Schizosaccharomyces pombe ndk1 – Nucleoside diphosphate kinase

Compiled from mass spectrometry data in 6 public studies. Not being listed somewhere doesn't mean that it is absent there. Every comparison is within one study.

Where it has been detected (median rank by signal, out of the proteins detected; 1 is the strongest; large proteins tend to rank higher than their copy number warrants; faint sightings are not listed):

cultured cells	no. 700 of 1800 (4 studies, 390 to 930)

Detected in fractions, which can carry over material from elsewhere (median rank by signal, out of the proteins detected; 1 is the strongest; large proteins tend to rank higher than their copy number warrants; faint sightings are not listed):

cultured cells, culture medium	no. 310 of 2800 (1 study)

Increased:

phosphate-free medium for 4 h vs before starvation [Schizosaccharomyces pombe whole-cell lysates]: 1.4x
phosphate-free medium for 8 h vs before starvation [Schizosaccharomyces pombe whole-cell lysates]: 2.1x
phosphate-free medium for 12 h vs before starvation [Schizosaccharomyces pombe whole-cell lysates]: 2.5x
phosphate-free medium for 24 h vs before starvation [Schizosaccharomyces pombe whole-cell lysates]: 3x